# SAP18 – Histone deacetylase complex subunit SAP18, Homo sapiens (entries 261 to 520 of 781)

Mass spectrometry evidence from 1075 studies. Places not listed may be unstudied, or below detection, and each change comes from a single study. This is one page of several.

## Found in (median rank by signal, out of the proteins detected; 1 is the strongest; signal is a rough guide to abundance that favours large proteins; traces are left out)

BT-549 cells — rank 1400 of 5900 (4 studies, 840 to 3000)
induced neurons — rank 1400 of 5900 (5 studies, 970 to 3300)
breast tumor — rank 1200 of 4700 (4 studies, 240 to 3200)
LS180 cells — rank 1900 of 11000 (1 study)
iPS cells — rank 1100 of 3800 (4 studies, 1100 to 1900)
neural stem cell spheroids — rank 930 of 2600 (1 study)
skull — rank 1200 of 4200 (2 studies, 1100 to 1300)
MCF-7 cells — rank 1300 of 5200 (26 studies, middle half 790 to 1800)
KMS-34 cells — rank 1300 of 4700 (1 study)
HepG2 cells — rank 1400 of 5800 (21 studies, middle half 1000 to 1700)
intestinal organoid monolayers (Homo sapiens with microbial community) — rank 1500 of 6300 (1 study)
HL-60 cells — rank 1400 of 5700 (3 studies, 1000 to 2200)
cardiac microtissue — rank 1100 of 3300 (1 study)
retina — rank 1200 of 4100 (2 studies, 1100 to 1300)
renal proximal tubular epithelial cells (Homo sapiens with BK polyomavirus) — rank 1600 of 7500 (1 study)
kidney tubular epithelial cells — rank 1800 of 9200 (1 study)
metastatic tumor — rank 850 of 2100 (1 study)
DAOY cells — rank 1400 of 5900 (2 studies, 530 to 2300)
SK-N-SH cells — rank 1100 of 3300 (1 study)
2-cell embryo — rank 1500 of 6100 (1 study)
HUVEC — rank 1500 of 6500 (5 studies, 730 to 2300)
neuroepithelial stem cells — rank 1100 of 3200 (1 study)
exocrine pancreas — rank 1400 of 5800 (2 studies, 1400 to 1500)
stem cell-derived islets — rank 1300 of 4700 (1 study)
mesenchymal stem cells — rank 1500 of 6300 (3 studies, 1400 to 2100)
Burkitt lymphoma tumor — rank 1300 of 4900 (1 study)
NCI-H2030 cells — rank 1400 of 5600 (2 studies, 620 to 2200)
ovarian carcinoma — rank 1300 of 4400 (1 study)
CD34+ bone marrow cells — rank 1200 of 4100 (1 study)
D283 Med cells — rank 1900 of 9600 (1 study)
MDA-MB-231 cells — rank 1300 of 4700 (33 studies, middle half 910 to 1900)
KBM-7 cells — rank 1700 of 7500 (1 study)
SUP-T1 cells — rank 1000 of 2700 (2 studies, 810 to 1200)
SKOV3-IP1 cells — rank 1500 of 6300 (1 study)
coronary artery endothelial cells — rank 1200 of 3900 (2 studies, 760 to 1700)
iPSC-derived dopaminergic neurons — rank 1800 of 8800 (1 study)
placental villi — rank 1100 of 3200 (1 study)
Expi293F cells — rank 1100 of 3400 (1 study)
glioblastoma cells — rank 1400 of 5000 (6 studies, 960 to 3100)
UM-UC-3 cells — rank 1300 of 4100 (2 studies, 1000 to 1500)
differentiated neurons — rank 1100 of 3200 (1 study)
A375 cells — rank 1500 of 6000 (13 studies, middle half 1300 to 1800)
amniotic fluid cells — rank 1000 of 2700 (1 study)
SK-OV-3 cells — rank 1300 of 4400 (2 studies, 1200 to 1400)
A431/CCKBR cells — rank 1200 of 3500 (1 study)
cardiac organoids — rank 1400 of 5200 (2 studies, 1200 to 1700)
H1792 cells — rank 1100 of 2900 (1 study)
head and neck squamous cell carcinoma tumor — rank 1900 of 9200 (1 study)
skin-derived mast cells — rank 1300 of 4100 (1 study)
pheochromocytoma cells — rank 1200 of 3600 (1 study)
HaCaT cells — rank 1400 of 4900 (6 studies, 940 to 2400)
pancreatic islets — rank 1400 of 4700 (3 studies, 900 to 2000)
HLE-B3 cells — rank 1400 of 4600 (1 study)
tonsil — rank 1400 of 5000 (1 study)
air-liquid interface bronchial epithelial cultures (Homo sapiens with Rhinovirus C) — rank 880 of 1900 (1 study)
Hep3B2.1-7 cells — rank 1600 of 6600 (1 study)
LS1034 cells — rank 1800 of 7900 (1 study)
OVCAR-8 cells — rank 1600 of 6300 (2 studies, 1200 to 2000)
SCaBER cells — rank 1500 of 5400 (1 study)
Purkinje cells — rank 1200 of 3400 (1 study)
MCF10A cells — rank 1500 of 5600 (9 studies, middle half 740 to 1900)
SK-N-SH cells (Homo sapiens with West Nile virus) — rank 1200 of 3200 (1 study)
cultured cancer cells — rank 1900 of 8300 (1 study)
H1975 cells — rank 1100 of 3000 (1 study)
THP-1 cells (Homo sapiens with Mycobacterium marinum) — rank 1100 of 3100 (1 study)
CHLA-266 cells — rank 1100 of 2700 (1 study)
Ramos cells — rank 1400 of 4500 (5 studies, 940 to 2600)
LM2 cells — rank 1800 of 7400 (1 study)
lung — rank 1800 of 7300 (4 studies, 1200 to 2600)
U-87 MG cells — rank 1800 of 7900 (2 studies, 580 to 3100)
umbilical vein endothelial cells — rank 1500 of 5400 (3 studies, 1300 to 2000)
ovarian clear cell carcinoma cells — rank 1600 of 6100 (1 study)
cervical squamous cell carcinoma cells — rank 1700 of 6300 (1 study)
2102Ep cells — rank 1200 of 3200 (1 study)
ReN-derived astrocytes — rank 1000 of 2300 (1 study)
Caco-2 cells (Homo sapiens with Severe acute respiratory syndrome coronavirus 2) — rank 1500 of 5100 (4 studies, 1100 to 2000)
WM-266-4 cells — rank 1000 of 2500 (1 study)
SK-N-SH cells (Homo sapiens with Japanese encephalitis virus) — rank 1200 of 3200 (1 study)
Flp-In T-REx 293 cells — rank 1900 of 8300 (1 study)
cancer cell lines — rank 1800 of 6900 (2 studies, 1500 to 2000)
brain microvascular endothelial cells — rank 1500 of 4900 (5 studies, 1300 to 2000)
Huh1 cells — rank 1600 of 5900 (2 studies, 930 to 2300)
ChiPS4 cells — rank 1300 of 3900 (1 study)
MD55A3 cells — rank 1800 of 7700 (1 study)
myotubes — rank 1300 of 3700 (2 studies, 870 to 1700)
prostate — rank 1400 of 4700 (2 studies, 1400 to 1500)
A549 cells — rank 1700 of 6300 (24 studies, middle half 1200 to 2200)
A549 cells (Homo sapiens with Influenza A virus) — rank 1800 of 7100 (4 studies, 760 to 2100)
Panc 10.05 cells — rank 1600 of 5500 (1 study)
OCI-AML2 cells — rank 1600 of 5200 (2 studies, 970 to 2100)
thoracic aorta — rank 1800 of 6800 (1 study)
prostate cancer organoids — rank 1800 of 7100 (1 study)
blastocyst — rank 1600 of 5800 (1 study)
TT cells — rank 1900 of 8100 (1 study)
bone marrow leukemic blasts — rank 1000 of 2200 (1 study)
THP-1 macrophages — rank 1500 of 4900 (7 studies, 590 to 2500)
colorectal tumor — rank 1700 of 6100 (3 studies, 1400 to 3100)
Hs 578T cells — rank 1600 of 5600 (2 studies, 820 to 2400)
NB1 cells — rank 2000 of 8300 (2 studies, 1600 to 2400)
urothelial tumoroids — rank 1400 of 3800 (1 study)
iPSC-derived midbrain dopaminergic neurons — rank 1800 of 6800 (2 studies, 410 to 3200)
foreskin fibroblasts — rank 1600 of 5100 (2 studies, 1500 to 1600)
SK-N-BE(2) cells (Homo sapiens with Human alphaherpesvirus 3) — rank 1600 of 5600 (1 study)
acute myeloid leukemia cells — rank 1400 of 4300 (1 study)
HPAF-II cells — rank 1600 of 4900 (1 study)
podocytes — rank 1200 of 2900 (1 study)
LNCaP cells — rank 1700 of 6100 (6 studies, 840 to 3400)
DLD-1 cells — rank 1500 of 4600 (7 studies, 610 to 2000)
Capan-2 cells — rank 1300 of 3600 (2 studies, 1200 to 1400)
SNU-C5 cells (Homo sapiens with Escherichia coli) — rank 2100 of 9100 (1 study)
transplanted colon organoids — rank 1500 of 4700 (1 study)
RC-K8 cells — rank 2000 of 7800 (1 study)
dermal fibroblasts — rank 1700 of 5800 (6 studies, 1200 to 2400)
ACH-3P cells — rank 1200 of 2600 (1 study)
placental villi (Homo sapiens with Zika virus) — rank 1300 of 3200 (1 study)
low-grade serous ovarian carcinoma cell lines — rank 1700 of 5500 (1 study)
HFFF2 cells (Homo sapiens with Human betaherpesvirus 5) — rank 1900 of 6800 (1 study)
1BR3-hTERT cells — rank 2000 of 7400 (1 study)
RPTEC/TERT1 cells — rank 1500 of 4000 (1 study)
thymus — rank 1300 of 3100 (1 study)
liver microtissues — rank 840 of 1300 (1 study)
naive T cells — rank 1700 of 5400 (1 study)
SK-MEL-28 cells — rank 1900 of 7000 (2 studies, 870 to 3000)
stratum corneum — rank 1400 of 3500 (1 study)
thyroid — rank 1100 of 2200 (1 study)
SNU-C5 cells — rank 2100 of 8000 (1 study)
SW1710 cells — rank 1200 of 2500 (1 study)
SU.86.86 cells — rank 2100 of 7900 (1 study)
RPE1 cells — rank 1500 of 3800 (4 studies, 680 to 1700)
monocyte-derived macrophages — rank 1600 of 4300 (7 studies, 630 to 2700)
MO3.13 cells — rank 1100 of 2000 (3 studies, 440 to 1200)
meninges — rank 1300 of 3100 (1 study)
pancreatic ductal adenocarcinoma cells — rank 910 of 1400 (1 study)
bone marrow plasma cells — rank 1700 of 4900 (2 studies, 1300 to 2000)
K029A cells — rank 1900 of 6600 (1 study)
SUM159PT cells — rank 1800 of 5600 (4 studies, 700 to 2300)
liver spheroids — rank 1800 of 5900 (1 study)
NCI-H929 cells — rank 2200 of 8500 (1 study)
lung tumor — rank 2000 of 6600 (3 studies, 1100 to 3900)
epidermal keratinocytes — rank 1400 of 3400 (2 studies, 1200 to 1600)
SK-N-BE(2)-C cells — rank 1700 of 4700 (1 study)
MDA-MB-436 cells — rank 980 of 1600 (1 study)
bile duct — rank 1600 of 4600 (1 study)
pancreas — rank 1900 of 6300 (2 studies, 1100 to 2700)
SK-N-BE(2) cells — rank 2000 of 6600 (2 studies, 1700 to 2300)
T-REx-293 cells — rank 2100 of 7100 (2 studies, 1400 to 2700)
peripheral blood mononuclear cells — rank 1900 of 5900 (5 studies, 1400 to 3300)
enteroids — rank 2000 of 6300 (1 study)
BJ-5ta cells — rank 2000 of 6400 (1 study)
SQ20B cells — rank 1400 of 3200 (1 study)
HT-1080 cells — rank 1700 of 5000 (5 studies, 1100 to 2000)
iPSC-derived myoblasts — rank 1900 of 5700 (1 study)
C-28/I2 cells — rank 1500 of 3800 (1 study)
PC-3 cells — rank 2000 of 6600 (8 studies, middle half 1300 to 2300)
brain — rank 1800 of 5500 (2 studies, 1500 to 2200)
exocrine pancreas parenchyma — rank 1200 of 2500 (1 study)
colorectal cancer organoids — rank 2000 of 6200 (3 studies, 1100 to 3300)
vertebra bone marrow — rank 1800 of 5400 (1 study)
fibroblasts (Homo sapiens with human cytomegalovirus) — rank 2000 of 6600 (1 study)
nasal mucosa — rank 1600 of 4000 (1 study)
iPSC-derived macrophages — rank 1700 of 4500 (4 studies, 960 to 2100)
MEL202 R625G-DEG cells — rank 2200 of 7900 (1 study)
JSQ-3 cells — rank 1400 of 3300 (1 study)
naive B cells — rank 1500 of 3300 (2 studies, 1100 to 1800)
T24 cells — rank 1700 of 4400 (4 studies, 840 to 2000)
SGBS preadipocytes — rank 1300 of 2600 (1 study)
CuFi-5 cells — rank 1600 of 3700 (1 study)
SNU-387 cells — rank 2000 of 6300 (2 studies, 1400 to 2700)
skin organoid epidermis — rank 2200 of 7100 (1 study)
kidney — rank 1400 of 3000 (5 studies, 1100 to 2700)
epidermis of skin equivalent — rank 1600 of 3700 (1 study)
oral squamous cell carcinoma — rank 1700 of 4600 (1 study)
HPNE cells — rank 1800 of 4900 (1 study)
diffuse intrinsic pontine glioma cells — rank 1300 of 2600 (1 study)
induced hepatocytes — rank 2000 of 5900 (1 study)
glioma stem cells — rank 2400 of 8500 (2 studies, 350 to 4400)
memory T cells — rank 1900 of 5500 (1 study)
BT12 cells — rank 1300 of 2400 (1 study)
SaOS-2 cells — rank 2200 of 7000 (1 study)
COR-L24 cells — rank 2400 of 8500 (1 study)
chronic lymphocytic leukemia cells — rank 1600 of 3600 (2 studies, 1200 to 2000)
tumor pericytes — rank 1900 of 5600 (1 study)
A-498 cells — rank 1900 of 5300 (2 studies, 1700 to 2100)
cerebellum — rank 1600 of 3800 (3 studies, 1600 to 2000)
RERF-LC-KJ cells — rank 1500 of 3300 (1 study)
pelvis bone marrow — rank 1900 of 5500 (1 study)
THP-1 macrophages (Homo sapiens with Vaccinia virus) — rank 2200 of 7200 (1 study)
cortical organoids — rank 1800 of 4900 (4 studies, 970 to 2100)
germinal vesicle oocytes — rank 2000 of 6000 (1 study)
distal colon — rank 1000 of 1600 (1 study)
MDA-MB-231-LM2 cells — rank 2000 of 5600 (1 study)
thyroid gland — rank 1700 of 4000 (1 study)
C3A cells — rank 1600 of 3400 (1 study)
Kasumi-1 cells — rank 1800 of 4500 (3 studies, 1300 to 2400)
osteosarcoma cells — rank 2200 of 7100 (1 study)
BT-474 cells — rank 2000 of 5800 (4 studies, 1900 to 3000)
CD8+ T cells — rank 1400 of 2600 (3 studies, 750 to 1800)
cultured adipocytes — rank 2100 of 6000 (1 study)
1411H cells — rank 1200 of 2100 (1 study)
prefrontal cortex — rank 2500 of 8500 (1 study)
A549-hACE2 cells — rank 2200 of 6700 (1 study)
CD8+ T cell clones — rank 1400 of 2800 (1 study)
RCC4 cells — rank 2100 of 6300 (1 study)
OMM2.5 cells — rank 1600 of 3400 (1 study)
hepatocytes — rank 1700 of 4100 (5 studies, 1500 to 2300)
A549-hACE2 cells (Homo sapiens with Severe acute respiratory syndrome coronavirus 2) — rank 2200 of 6700 (1 study)
MEG-01 cells — rank 2300 of 7300 (2 studies, 1000 to 3600)
HEK293T cells (Homo sapiens with Severe acute respiratory syndrome coronavirus 2) — rank 2000 of 5200 (1 study)
Hs 766T cells — rank 1200 of 2100 (1 study)
T47D cells — rank 2000 of 5200 (6 studies, 740 to 2900)
monocytes — rank 1500 of 2900 (4 studies, 680 to 2000)
pancreatic cancer cells — rank 2200 of 6300 (3 studies, 1500 to 2400)
proximal colon — rank 1100 of 1600 (1 study)
HPB-ALL cells — rank 1600 of 3200 (1 study)
A549-ACE2 cells (Homo sapiens with Severe acute respiratory syndrome-related coronavirus) — rank 2100 of 5700 (1 study)
LOUCY cells — rank 1700 of 3600 (1 study)
SUIT-2 cells — rank 1300 of 2100 (1 study)
SW480 and SW620 cells — rank 1700 of 3700 (1 study)
endothelial cells — rank 1800 of 4300 (1 study)
N/TERT keratinocytes — rank 1900 of 4700 (1 study)
C1R cells — rank 1300 of 2200 (1 study)
primary hepatocytes — rank 2100 of 5400 (2 studies, 1800 to 2300)
esophagus — rank 2200 of 5800 (3 studies, 1800 to 2200)
neutrophils — rank 1600 of 3100 (4 studies, 1400 to 2200)
AC16 cells — rank 2300 of 6500 (2 studies, 930 to 3600)
OE33 cells — rank 1900 of 4600 (2 studies, 1100 to 2800)
AsPC-1 cells — rank 2100 of 5300 (2 studies)
HFFF2 cells — rank 2300 of 6700 (1 study)
giant cell tumor of bone cells — rank 2400 of 7000 (1 study)
SK-HEP-1 cells — rank 1700 of 3600 (1 study)
HFFF-TERT fibroblasts (Homo sapiens with Vaccinia virus) — rank 2400 of 6900 (2 studies, 2200 to 2600)
A549 cells (Homo sapiens with Severe acute respiratory syndrome coronavirus 2) — rank 1900 of 4500 (3 studies, 1200 to 2500)
U2OS cells — rank 2100 of 5400 (15 studies, middle half 1400 to 2400)
cortical neurons — rank 1300 of 2200 (1 study)
craniopharyngioma — rank 1700 of 3600 (1 study)
CD3+ T cells — rank 1600 of 3100 (1 study)
Huh7 cells (Homo sapiens with Dengue virus) — rank 1200 of 1800 (1 study)
lung adenocarcinoma cells — rank 2400 of 7100 (2 studies, 2100 to 2800)
1321N1 cells — rank 3000 of 11000 (1 study)
skull bone marrow — rank 1900 of 4300 (1 study)
melanoma tumor — rank 1500 of 2700 (1 study)
MDA-MB-468 cells — rank 2200 of 5600 (5 studies, 1200 to 2600)
blood neutrophils — rank 1800 of 4000 (7 studies, 1000 to 2100)
H226 cells — rank 1600 of 3100 (1 study)
HFFF-TERT fibroblasts — rank 2400 of 6900 (2 studies, 2300 to 2600)
LN-229 cells — rank 1600 of 2900 (1 study)
regulatory T cells — rank 1600 of 3100 (1 study)
CCRF-CEM cells — rank 1800 of 3600 (1 study)
HSB-2 cells — rank 1700 of 3300 (1 study)
NCI-H838 cells — rank 1700 of 3100 (1 study)
iPSC-derived podocytes — rank 1700 of 3400 (1 study)
kidney tubules — rank 2100 of 5000 (1 study)
HGEK-16 gingival keratinocytes (Homo sapiens with Aggregatibacter aphrophilus) — rank 1700 of 3300 (1 study)
dermal lymphatic endothelial cells — rank 2000 of 4600 (1 study)
HGEK-16 gingival keratinocytes (Homo sapiens with Aggregatibacter actinomycetemcomitans) — rank 1700 of 3300 (1 study)
naive pluripotent stem cells — rank 2000 of 4300 (1 study)
microglia — rank 2500 of 7200 (1 study)
U251 cells — rank 2200 of 5400 (3 studies, 1400 to 2300)
HFFF-TERT fibroblasts (Homo sapiens with human cytomegalovirus) — rank 2300 of 5800 (1 study)
umbilical cord blood — rank 1400 of 2200 (1 study)